VASP – Vasodilator-stimulated phosphoprotein, Canis lupus

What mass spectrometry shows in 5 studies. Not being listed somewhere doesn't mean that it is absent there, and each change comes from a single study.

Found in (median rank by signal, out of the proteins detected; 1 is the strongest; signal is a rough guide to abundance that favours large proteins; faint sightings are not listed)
mammary tumor — rank 210 of 2000 (1 study)
MDCK cells — rank 250 of 740 (1 study)
SI-6 cells (Canis lupus familiaris with Influenza A virus) — rank 520 of 1300 (1 study)
MDCK cells (Canis lupus familiaris with Influenza A virus) — rank 610 of 1300 (1 study)

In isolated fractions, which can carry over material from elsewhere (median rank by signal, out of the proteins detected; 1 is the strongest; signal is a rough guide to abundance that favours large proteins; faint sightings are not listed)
distal colon, mucus — rank 650 of 3600 (1 study)
jejunum, mucus — rank 740 of 3500 (1 study)
proximal colon, mucus — rank 760 of 3200 (1 study)
ileum, mucus — rank 790 of 3100 (1 study)
duodenum, mucus — rank 820 of 3300 (1 study)

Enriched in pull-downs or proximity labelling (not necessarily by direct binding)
OSBP-TurboID vs wild-type cells without TurboID, in streptavidin pull-downs from canine MDCK cells stably expressing OSBP-TurboID-HA vs streptavidin pull-downs from wild-type canine MDCK cells without TurboID: 8.1× (n=3)